P0CD96 (Overexpressed in colon carcinoma 1 protein homolog), Rattus norvegicus

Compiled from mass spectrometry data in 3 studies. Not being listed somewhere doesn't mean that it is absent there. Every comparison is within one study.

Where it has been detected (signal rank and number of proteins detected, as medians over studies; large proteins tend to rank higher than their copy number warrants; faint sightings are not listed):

- cerebral cortex | #840 of 3900 (1 study)
- medial amygdala | #2700 of 4500 (1 study)
- hippocampus | #3900 of 5600 (1 study)